rps4 (40S ribosomal protein S4) in Ixodes ricinus

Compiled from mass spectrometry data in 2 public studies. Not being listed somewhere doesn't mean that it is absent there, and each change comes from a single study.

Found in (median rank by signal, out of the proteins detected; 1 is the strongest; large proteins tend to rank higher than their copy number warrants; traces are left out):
* midgut: rank 320 of 800 (1 study)

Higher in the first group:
* midgut of adult female Ixodes ricinus ticks; 3 days of feeding vs unfed: 4x (n=3)
* midgut of adult female Ixodes ricinus ticks; 5 days of feeding vs unfed: 3.4x (n=3)